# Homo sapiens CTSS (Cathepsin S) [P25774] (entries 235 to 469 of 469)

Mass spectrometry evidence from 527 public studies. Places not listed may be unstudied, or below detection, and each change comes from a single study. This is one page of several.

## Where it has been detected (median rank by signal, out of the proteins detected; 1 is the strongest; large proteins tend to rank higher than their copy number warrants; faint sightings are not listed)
- honeycomb cyst airway	rank 2300 of 3500 (1 study)
- JJN-3 cells	rank 3500 of 8400 (1 study)
- prostate	rank 2600 of 4700 (2 studies, 1500 to 3800)
- mammary epithelial and breast cancer cell lines	rank 2500 of 4300 (1 study)
- cultured cancer cells	rank 3600 of 8300 (1 study)
- Caco-2 cells (Homo sapiens with Severe acute respiratory syndrome coronavirus 2)	rank 2800 of 5200 (1 study)
- A549 cells	rank 3400 of 7400 (9 studies, middle half 2600 to 4400)
- MDA-MB-468 cells	rank 4100 of 11000 (1 study)
- naive T cells	rank 2900 of 5400 (1 study)
- SNU-423 cells	rank 3300 of 6600 (1 study)
- HUVEC	rank 3400 of 7300 (2 studies, 3400 to 3500)
- liver sinusoidal endothelial cells	rank 3300 of 6800 (1 study)
- DKFZ-BT40 cells	rank 3100 of 5600 (1 study)
- HK-2 cells (Homo sapiens with Severe acute respiratory syndrome coronavirus 2)	rank 2700 of 4300 (1 study)
- ovarian carcinoma	rank 2800 of 4400 (1 study)
- Caco-2 cells	rank 3000 of 5200 (1 study)
- K562 cells	rank 3600 of 7400 (8 studies, middle half 2700 to 4900)
- Huh7 cells (Homo sapiens with SARS coronavirus)	rank 3400 of 6500 (1 study)
- UT-7 cells	rank 3300 of 5900 (1 study)
- gingival fibroblasts (Homo sapiens with Human alphaherpesvirus 1)	rank 3100 of 5200 (1 study)
- myocardium	rank 3300 of 6000 (1 study)
- exocrine pancreas	rank 3500 of 6700 (1 study)
- Kasumi-1 cells	rank 3100 of 5000 (2 studies, 2800 to 3300)
- DKFZ-BT66 cells	rank 3300 of 5700 (1 study)
- MDA-MB-231 cells	rank 3500 of 6400 (5 studies, 2400 to 4000)
- high-grade glioma	rank 3000 of 4600 (1 study)
- nasal mucosa	rank 2700 of 4000 (1 study)
- pancreatic islets	rank 3300 of 5800 (2 studies, 2200 to 4500)
- SUM159PT cells	rank 3200 of 5300 (1 study)
- Huh7 cells	rank 3800 of 7400 (3 studies, 3700 to 4300)
- proximal tubular epithelial cells	rank 3500 of 6400 (1 study)
- TT cells	rank 4000 of 8100 (1 study)
- gastric cancer cell lines	rank 3900 of 7500 (1 study)
- skin fibroblasts	rank 3000 of 4500 (1 study)
- T2 cells	rank 3100 of 4700 (1 study)
- luminal progenitor cells	rank 3500 of 5800 (1 study)
- NALM-6 cells	rank 4200 of 8100 (1 study)
- thoracic aorta	rank 3800 of 6800 (1 study)
- placenta barrier model	rank 3900 of 7000 (1 study)
- Huh7 cells (Homo sapiens with MERS coronavirus)	rank 3900 of 6900 (1 study)
- KM12SM cells	rank 3900 of 6700 (1 study)
- intestinal epithelial cell monolayers	rank 3500 of 5500 (1 study)
- lung endothelial cells	rank 4500 of 8500 (1 study)
- skin tumor	rank 3900 of 6500 (1 study)
- HT-29 cells	rank 4700 of 9400 (2 studies, 4600 to 4900)
- kidney endothelial cells	rank 4600 of 8500 (1 study)
- RC-K8 cells	rank 4400 of 7800 (1 study)
- SK-N-BE(2) cells	rank 4400 of 7600 (1 study)
- sperm	rank 4200 of 6800 (2 studies, 2500 to 5900)
- MCF-7 cells	rank 4400 of 7400 (1 study)
- pancreatic neuroendocrine neoplasm	rank 4300 of 7000 (1 study)
- PANC-1 cells	rank 4500 of 7800 (1 study)
- kidney tubulointerstitium	rank 4300 of 6800 (1 study)
- A549 cells (Homo sapiens with Simian adenovirus Y25 with Severe acute respiratory syndrome coronavirus 2)	rank 4200 of 6400 (1 study)
- Hep3B2.1-7 cells	rank 4300 of 6600 (1 study)
- umbilical vein endothelial cells	rank 4300 of 6500 (1 study)
- kidney tubular epithelial cells	rank 5100 of 9200 (1 study)
- SH-SY5Y cells	rank 4900 of 8000 (2 studies, 4800 to 5000)
- OPM-2 cells	rank 5000 of 8100 (1 study)
- endothelial colony forming cells	rank 5000 of 8300 (1 study)
- liver endothelial cells	rank 5200 of 8400 (1 study)
- valve interstitial cells	rank 4900 of 7600 (1 study)
- SW1463 cells	rank 5300 of 8600 (1 study)
- cardiac endothelial cells	rank 5300 of 8400 (1 study)
- THP-1 macrophages (Homo sapiens with Vaccinia virus)	rank 4900 of 7200 (1 study)
- osteoblasts	rank 4900 of 7100 (1 study)
- aortic endothelial cells	rank 5500 of 8600 (1 study)

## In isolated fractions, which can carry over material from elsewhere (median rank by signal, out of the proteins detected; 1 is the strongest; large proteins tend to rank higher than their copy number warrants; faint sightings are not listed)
- monocyte-derived macrophages, culture medium	rank 39 of 930 (1 study)
- circulating angiogenic cells, culture medium	rank 60 of 1100 (1 study)
- U937-derived macrophages, culture medium	rank 35 of 180 (1 study)
- A549 cells, late endosomes (Homo sapiens with Influenza A virus)	rank 240 of 7200 (1 study)
- K562 cells, lysosomes	rank 240 of 3700 (1 study)
- monocyte-derived macrophages, cell surface	rank 120 of 890 (1 study)
- bronchial epithelial cells, mucus	rank 290 of 4000 (1 study)
- hTERT-RPE1 cells, culture medium	rank 120 of 540 (1 study)
- AsPC-1 cells, culture medium	rank 230 of 1300 (1 study)
- nasal epithelial cells, mucus	rank 410 of 4000 (1 study)
- blood plasma, depleted of abundant proteins	rank 350 of 2200 (3 studies, 340 to 580)
- lung, insoluble fraction	rank 320 of 1400 (1 study)
- THP-1 macrophages, culture medium	rank 300 of 1100 (2 studies, 230 to 360)
- 3D bone model, culture medium	rank 430 of 2300 (1 study)
- LN-308 cells, culture medium	rank 310 of 1100 (1 study)
- urine, extracellular vesicles	rank 500 of 2800 (2 studies, 350 to 650)
- cerebrospinal fluid, bead-enriched fraction	rank 430 of 1500 (1 study)
- A549 cells, early endosomes (Homo sapiens with Influenza A virus)	rank 960 of 7400 (1 study)
- colorectal cancer organoids, culture medium	rank 680 of 3700 (1 study)
- bronchoalveolar lavage fluid, depleted of abundant proteins	rank 470 of 1700 (1 study)
- BxPC-3 cells, culture medium	rank 620 of 2600 (1 study)
- MDA-MB-231 cells, culture medium	rank 610 of 2300 (2 studies, 600 to 620)
- LS1034 cells, culture medium	rank 990 of 5700 (1 study)
- K562 cells, lysosomal insoluble fraction	rank 820 of 3600 (1 study)
- SW480 cells, culture medium	rank 1300 of 5100 (1 study)
- engineered vascular tissue, soluble extract	rank 2000 of 8100 (1 study)

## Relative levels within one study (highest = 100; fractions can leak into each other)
- haematopoietic and lymphoid cancer cell lines 100, pancreas cancer cell lines 58, upper aerodigestive tract cancer cell lines 54, stomach cancer cell lines 26, down to endometrium cancer cell lines 4
- HBMEC/ciB cells crude membranes 100, HBMEC/ciB cells plasma membrane 79, hCMEC/D3 cells crude membranes 46, hCMEC/D3 cells plasma membrane 45
- HCC1187 cells 100, HCC70 cells 62, HCC1954 cells 32, HCC1937 cells 24, down to LCC2 cells 13
- HCC38 cells 100, SUM149PT cells 86, MDA-MB-157 cells 42, CAL-51 cells 38, down to T47D cells 21
- MDA-MB-231 cells 100, MDA-MB-468 cells 71, HCC1937 cells 39, HCC1599 cells 34, down to MDA-MB-453 cells 15
- Kupffer cells 100, hepatocytes 2, liver sinusoidal endothelial cells 1
- MOLM-13 cells 100, PL-21 cells 92, MM1 cells 91, Mono-Mac-6 cells 78, down to KG-1a cells 9
- COG-LL-394h cells 100, TMD5 cells 84, MN-60 cells 83, TALL-104 cells 78, down to Jurkat cells 7
- SU.86.86 cells 100, TT cells 52, KYSE-270 cells 6
- stromal vascular fraction 100
- PLC/PRF/5 cells 100, Huh7 cells 33, HuH-1 cells 4, PH5CH hepatocytes 2, down to Hep3B cells 1
- PLC/PRF/5 cells 100, Huh7 cells 33, HuH-1 cells 4, PH5CH cells 2, down to PH5CM-LTb1 cells 1
- NCI-H1975 cells culture medium 100, NCI-H1437 cells culture medium 51, NCI-H23 cells culture medium 4
- MOLM-16 cells 100, NOMO-1 cells 75, K562 cells 39

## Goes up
- human A431 epidermoid carcinoma cells; gefitinib (48 h) vs untreated, both with control siRNA: 2.4x (n=3)
- human A549 lung adenocarcinoma cells; bleomycin (60 ug/mL, 72 h) vs DMSO control: 2.9x (n=5)
- human A549 lung epithelial cells carrying an ISG15-promoter Renilla reporter (AIR cells); wild-type IFN-beta 10x vs mock: 2.5x (n=3)
- human A549 lung epithelial cells carrying an ISG15-promoter Renilla reporter (AIR cells); IFN-beta deltaS13 1x vs mock: 1.9x (n=3)
- human A549 lung epithelial cells carrying an ISG15-promoter Renilla reporter (AIR cells); IFN-beta deltaS13 10x vs mock: 5.5x (n=3)
- extracellular vesicles isolated from human amniotic fluid; term vs second trimester gestation: 3.1x (n=6)
- cultured human aortic endothelial cells; interferon gamma vs untreated: 22x (n=2)
- primary human brain astrocytes cultured from healthy cortical tissue; SARS-CoV-2 infection vs mock: 2.3x (n=3)
- primary human brain astrocytes cultured from healthy cortical tissue; HIV-1 and SARS-CoV-2 co-infection vs mock: 2.1x (n=3)
- primary B cells isolated from human peripheral blood and cultured; EBV infection (2 days) vs uninfected: 1.4x (n=3)
- human blood outgrowth endothelial cells grown in culture; interferon gamma vs untreated: 12x (n=3)
- concentrated conditioned medium of human bone marrow-derived multipotent stromal cells cultured in serum-free medium; IFN-gamma vs untreated: 4.9x (n=4)
- concentrated conditioned medium of human bone marrow-derived multipotent stromal cells cultured in serum-free medium; CHIR99021 plus IFN-gamma vs untreated: 7.7x (n=4)
- concentrated conditioned medium of human bone marrow-derived multipotent stromal cells cultured in serum-free medium; CHIR99021 plus IFN-gamma vs IFN-gamma alone: 1.7x (n=4)
- cultured human brain endothelial cells; interferon gamma vs untreated: 23x (n=3)
- primary normal human bronchial epithelial cells (NHBE) grown in culture; SARS-CoV-2 infection vs mock, both vehicle-treated: 1.6x (n=6)
- human Caco-2 cells; TNFa-mix vs untreated: 10x (n=6)
- cultured human cardiac endothelial cells; interferon gamma vs untreated: 20x (n=3)
- engineered cardiac microtissues from human embryonic stem cell-derived cardiomyocytes and fibroblasts; hESC-macrophage engraftment vs no macrophages, day 3: 1.8x (n=7)
- chronically stimulated human primary CD8+ T cells expanded in culture; TWS119 (7 µmol/L) vs DMSO: 1.9x (n=3)
- differentiated epithelial cells of human colon organoids grown in vitro vs stem cells of human colon organoids grown in vitro; differentiated cells vs stem cells: 3.7x (n=3)
- goblet cells of human colon organoids grown in vitro vs stem cells of human colon organoids grown in vitro; goblet cells vs stem cells: 1.8x (n=3)
- colorectal cancer patient-derived organoid cells expanded in culture; interferon gamma (600 ng/ml, 48 h) vs DMSO vehicle control: 7.1x (n=3)
- pan-cytokeratin-positive keratinocytes laser-microdissected from FFPE skin biopsies of people; toxic epidermal necrolysis vs healthy skin: quantified only in TEN (n=5)
- microdissected parenchymal regions of pancreas from pancreatic ductal adenocarcinoma patients; neoplastic parenchyma vs histologically healthy acinar parenchyma: 6.3x (n=9)
- frontal cortex tissue homogenates from human donors; cerebral amyloid angiopathy vs non-demented controls (Braak 0-3): 1.6x (n=5)
- human gingival fibroblasts cultured in vitro; HSV-1 infection 36 h vs 0 h: 1.9x (n=3)
- human gingival fibroblasts cultured in vitro; HSV-1 infection 48 h vs 0 h: 2.1x (n=3)
- human gingival fibroblasts cultured in vitro; HSV-1 infection 72 h vs 0 h: 2.6x (n=3)
- conditioned medium of patient-derived human glioblastoma cell lines MGG4, MGG6 and MGG8; differentiated glioma cells vs glioma stem-like cells: quantified only in differentiated cells (n=3)
- human HCCLM3 hepatocellular carcinoma cells; TGFB1 (10 ng/mL, 48 h) vs untreated: 3.3x (n=3)
- CD34-positive hematopoietic stem cells from mobilized peripheral blood of healthy donors, expanded in vitro; 14 days on 2D polystyrene vs day 0: 2.3x (n=4)
- human HFF-1 foreskin fibroblasts; HCMV infection (72 h) vs mock, in wild-type cells: quantified only in WT HCMV 72h (n=4)
- human HL-60 acute myeloid leukemia cells; venetoclax-azacitidine resistant subline vs parental: 4x (n=4)
- human HT-29 colorectal adenocarcinoma cells; 25 µM mitragynine (24 h) vs DMSO vehicle: quantified only in 25 µM mitragynine (n=5)
- human HT-29 colorectal adenocarcinoma cells; 50 µM mitragynine (24 h) vs DMSO vehicle: quantified only in 50 µM mitragynine (n=5)
- NP-40-soluble fraction of human IMR90 lung fibroblasts; replicative senescent vs proliferative, both ATP-supplemented: quantified only in Senescent ATP (n=4)
- infrarenal abdominal aorta tissue from human adults; aneurysm tissue without thrombus vs control aorta: 3x (n=5)
- macrophages differentiated from human induced pluripotent stem cells; IFNγ plus LPS vs IL-4 (48 h): 1.6x (n=3)
- human jejunal enteroids derived from adult stem cells; basal-out suspension culture vs Matrigel culture, both in differentiation medium for 6 days: 39x (n=4)
- human jejunal enteroids derived from adult stem cells; apical-out suspension culture vs Matrigel culture, both in differentiation medium for 6 days: 56x (n=4)
- human JeKo-1 mantle cell lymphoma cells with CRISPR activation; CTL019 CAR-T cells (3 days) vs no CAR-T cells, non-targeting control: 1.5x (n=3)
- lysosomes isolated by Lyso-IP from human K562 CRISPRi cells (total lysosomal extract); MYLIP knockdown vs non-targeting control: 1.7x (n=3)
- cultured human kidney endothelial cells; interferon gamma vs untreated: 16x (n=3)
- RIPA-soluble protein fraction of human liver tissue; severe alcohol-related hepatitis vs healthy liver: 5.4x (n=11)
- RIPA-soluble protein fraction of human liver tissue; severe alcohol-related hepatitis vs alcohol-related cirrhosis: 3.1x (n=12)
- liver tissue of adults; autoimmune hepatitis vs metabolic dysfunction-associated steatotic liver disease: 1.7x (n=15)
- cultured human lung endothelial cells; interferon gamma vs untreated: 16x (n=3)
- cultured human lung microvascular endothelial cells; TNF (24 h) vs untreated: 3.4x (n=3)
- monocyte-derived myeloid cells from healthy human blood donors vs monocytes from healthy human blood donors; M1 macrophages vs monocytes: 2.7x (n=3)
- monocyte-derived myeloid cells from healthy human blood donors vs monocytes from healthy human blood donors; M2 macrophages vs monocytes: 2.4x (n=3)
- human MD55A3 melanoma cells; IFNγ (250 U/ml, 48 h) vs untreated: 9x (n=2)
- human MDA-MB-231 breast cancer cells; palbociclib (7 days) vs DMSO, in serum-containing medium: 3.1x (n=2)
- human MDA-MB-231 breast cancer cells; palbociclib (7 days) vs DMSO, serum-free medium for the last 24 h: 3.1x (n=3)
- serum-free culture medium of human MDA-MB-231 breast cancer cells; palbociclib (7 days) vs DMSO: 2.6x (n=3)
- human MM.1S multiple myeloma cells; E14 (1 µM, 18 h) vs DMSO: 1.6x (n=4)
- primary human monocyte-derived macrophages differentiated in vitro from blood CD14+ monocytes; M2a (M-CSF, then IL-4 and IL-13) vs M1 (GM-CSF, then LPS and IFN-γ): 2.8x (n=4)
- primary human monocyte-derived macrophages differentiated in vitro from blood CD14+ monocytes; M2c (M-CSF, then IL-10) vs M1 (GM-CSF, then LPS and IFN-γ): 2.5x (n=4)
- monocyte-derived myeloid cells from healthy human blood donors; CAF-induced MDSC vs immature dendritic cells: 2.5x (n=3)
- human NCI-H1944 lung adenocarcinoma cells; IFN-γ (24 h) vs no IFN-γ, both with negative control siRNA: 2.7x (n=3)
- human NCI-H1944 lung adenocarcinoma cells; IFN-γ (48 h) vs no IFN-γ, both with negative control siRNA: 3.1x (n=3)
- human NCI-H1944 lung adenocarcinoma cells; IFN-γ (24 h) vs no IFN-γ, both with PTP4A1 siRNA: 2.6x (n=3)
- human NCI-H1944 lung adenocarcinoma cells; IFN-γ (48 h) vs no IFN-γ, both with PTP4A1 siRNA: 3.1x (n=3)
- human OCI-Ly18 diffuse large B cell lymphoma cells; DOT1L inhibitor plus EZH2 inhibitor vs DMSO: 1.5x (n=4)
- human OE33 oesophageal adenocarcinoma cells; radioresistant OE33R vs parental radiosensitive OE33P: 1.9x (n=4)
- formalin-fixed paraffin-embedded pancreas tissue from people; pancreatic ductal adenocarcinoma vs normal: 3.3x (n=9)
- laser-microdissected cells from formalin-fixed prostate tissue of a patient with signet ring cell carcinoma; signet ring carcinoma cells vs non-cancerous epithelial cells: 3.6x (n=3)
- human RC-K8 lymphoma cell clones; ZNF217 knockout vs wild type: 1.9x (n=4)
- in vitro differentiated human SGBS adipocytes; 10 µM TBBPA vs DMSO (8 days): 5.2x (n=4)
- in vitro differentiated human SGBS adipocytes; 10 µM TCBPA vs DMSO (8 days): 5x (n=4)
- skin biopsies of human volunteers; skin incision vs contralateral non-incised skin: 2.4x (n=21)
- human SNU-C5 colorectal cancer cells; IFNγ priming vs no priming, both infected with EPEC-0 for 2 h: 20x (n=2)
- human SNU-C5 colorectal cancer cells; IFNγ priming vs no priming, both infected with EPEC-1 for 2 h: 22x (n=2)
- human SW1222 colorectal cancer cells; hypoxia vs normoxia, both at pH 7.4: 2.3x (n=3)
- human SW1222 colorectal cancer cells; hypoxia vs normoxia, both at pH 6.4: 2.1x (n=3)
- human THP-1 monocytic cells; LPS (100 ng/ml, 24 h) vs untreated: 2x (n=3)
- serum-free conditioned medium from PMA-differentiated human THP-1 macrophages; M1 polarisation (IFN-γ and LPS) vs unpolarised M0: 2.9x (n=3)
- PMA-differentiated human THP-1 macrophages vs human THP-1 cells; PMA-differentiated M0 macrophages vs undifferentiated THP-1 monocytes: 5.1x (n=3)
- PMA-differentiated human THP-1 macrophages; M1-like polarization (IFN-gamma + LPS) vs M0 macrophages: 2.1x (n=3)
- human U1 promonocytic cells latently infected with HIV-1; prostratin vs untreated: 1.4x (n=3)
- human U251 glioblastoma cells under continuous temozolomide treatment; temozolomide for 6 days vs untreated: 1.8x (n=5)
- human U251 glioblastoma cells under continuous temozolomide treatment; temozolomide for 10 days vs untreated: 2x (n=5)
- human U-2 OS osteosarcoma cells; IFN-γ (24 h) vs untreated control at 24 h: quantified only in IFN-γ 24 h (n=3)
- urine of adult people; CKD stage 5 vs healthy controls: 3.8x (n=6)
- urine of adult people; CKD stage 5 vs CKD stage 1: 5.8x (n=9)

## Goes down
- high-abundance-protein-depleted serum from adult humans; COVID-19 patients vs healthy controls: 1.3x (n=7)
- human Calu-3 cells; SARS-CoV-2 infection (24 h) vs mock: 1.5x (n=3)
- cerebrospinal fluid from human donors; 0.1% blood spike-in vs no blood: 3.9x (n=4)
- cerebrospinal fluid from human patients; subarachnoid hemorrhage vs control: 1.8x (n=4)
- primary chronic lymphocytic leukemia B cells from peripheral blood of patients, cultured ex vivo; 48 h after BCR stimulation vs before stimulation: 2x (n=6)
- formalin-fixed paraffin-embedded tissue from colorectal cancer patients; primary colorectal cancer tumour vs normal colon tissue: 1.6x (n=16)
- colon tissue from colorectal cancer patients; colorectal cancer tumor vs adjacent normal tissue: 1.8x (n=45)
- adipocytes differentiated in culture from stromal vascular fraction cells of human subcutaneous adipose tissue; rosiglitazone vs solvent control: 1.8x (n=7)
- human HCC827 lung adenocarcinoma cells; gefitinib-resistant HCC827/GR vs parental HCC827: 2.9x (n=3)
- human Hep3B hepatoma cells with endogenous PNPLA3 (HiBiT-tagged); PNPLA3-I148M vs wild-type PNPLA3: 1.8x (n=8)
- human induced pluripotent stem cells 201B7 vs human dermal fibroblasts HDF1388 in culture; iPSC 201B7 vs parental dermal fibroblasts: quantified only in Fibroblasts (n=3)
- human K029A melanoma cells; chronic BRAF-inhibitor resistant vs parental, both DMSO-treated: 4.7x (n=3)
- lysosomes isolated by Lyso-IP from human K562 CRISPRi cells (total lysosomal extract); ATP6V1E1 knockdown vs non-targeting control: 6.6x (n=3)
- human K562 chronic myeloid leukemia cells and their imatinib-resistant derivative ImR; imatinib-resistant ImR vs parental K562, both drug-free: 2.7x (n=4)
- early-stage non-small cell lung cancer tumours; squamous cell carcinoma vs adenocarcinoma: 1.4x (n=32)
- conditioned medium of human LX-2 hepatic stellate cell line; TGF-β1 vs untreated: 1.7x (n=4)
- IL-2 expanded human MAIT cells isolated from blood and cultured; stimulation (anti-CD3/CD28, IL-12, IL-18, 18 h) vs IL-2 only: 1.7x (n=4)
- human MEG-01 megakaryoblastic cells; wild-type FLI1 overexpression vs empty vector: 1.5x (n=4)
- human MM.1S multiple myeloma cells; pomalidomide (24 h) vs DMSO: 1.4x (n=2)
- neutrophil extracellular traps released by human blood neutrophils; PAR2 agonist AC 264613 (100 µM, 3 h) vs untreated: 3.2x (n=3)
- human PANC-1 pancreatic carcinoma cells; vvDD-IL15 vaccinia virus infection vs mock: 1.6x (n=4)
- human PANC-1 pancreatic carcinoma cells; vvDD-IL2 vaccinia virus infection vs mock: 1.5x (n=4)
- human SH-SY5Y neuroblastoma cells; differentiation for 10 days vs undifferentiated, wild type: 1.5x (n=3)
- formalin-fixed paraffin-embedded soft tissue sarcoma tumours from patients; synovial sarcoma vs undifferentiated pleomorphic sarcoma: 2x (n=8)
- sonicate fluid from arthroplasty components removed at revision surgery from people; periprosthetic joint infection vs non-infectious arthroplasty failure: 2.4x (n=24)
- human SUM159 breast cancer cells; MZ1-resistant vs parental: 4.6x (n=4)
- in vitro stimulated primary human T cells; chronic vs acute stimulation at day 6: 3.9x (n=3)
- in vitro stimulated primary human T cells; chronic vs acute stimulation at day 8: 3.2x (n=3)
- culture supernatant of human THP-1 cells; TNF plus cycloheximide (24 h) vs before treatment: 2.2x (n=4)

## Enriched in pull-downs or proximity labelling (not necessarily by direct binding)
- WEL028 probe streptavidin pull-downs from human HL-60 cells differentiated towards macrophages with PMA (16 nM, 48 h); WEL028 (1 µM, 48 h) probe pull-down vs DMSO vehicle, FES S700C knock-in: quantified only in S700C WEL028 (n=3)
- streptavidin pull-downs from human RAMOS cells labelled in cells with an alkyne probe; probe 12 pull-down vs DMSO: quantified only in acrylamide probe 12 (n=3)

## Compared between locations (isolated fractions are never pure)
- Homo sapiens A549 cells; late vs early endosomes, infected without amphotericin B: 6.8x higher (n=3)
- Homo sapiens CD4+ T cells; nucleus vs cytosol, resting cells: 2.5x lower (n=3)
- Homo sapiens CD4+ T cells; membrane/organelle fraction vs cytosol, resting cells: 1.5x lower (n=3)
- Homo sapiens cerebrospinal fluid; extracellular vesicles vs input CSF: quantified only in input CSF (n=2, technical repeats)
- conditioned medium of human DiFi colorectal cancer cells; exomeres vs extracellular vesicle pellet, 2D culture: quantified only in Exomere 2D (n=3)
- conditioned medium of human DiFi colorectal cancer cells; supermeres vs extracellular vesicle pellet, 2D culture: quantified only in Supermere 2D (n=3)
- conditioned medium of human DiFi colorectal cancer cells; supermeres vs extracellular vesicle pellet, 3D culture: 14x higher (n=3)
- laser-microdissected epithelial cells from human fallopian tube lesions and high-grade serous carcinoma; FOXJ1-positive vs FOXJ1-negative epithelium: 1.6x higher (n=25)
- Homo sapiens plasma membrane; HBMEC/ciB vs hCMEC/D3 plasma membrane: 1.6x higher (n=3)
- Homo sapiens; HUVECs vs iPSCs: quantified only in HUVEC (n=3)
- laser-microdissected formalin-fixed paraffin-embedded lung sections from people with idiopathic pulmonary fibrosis; blood vessels vs alveoli: 1.8x lower (n=3)
- Homo sapiens; monocytes vs CD8+ T cells: 18x higher (n=4)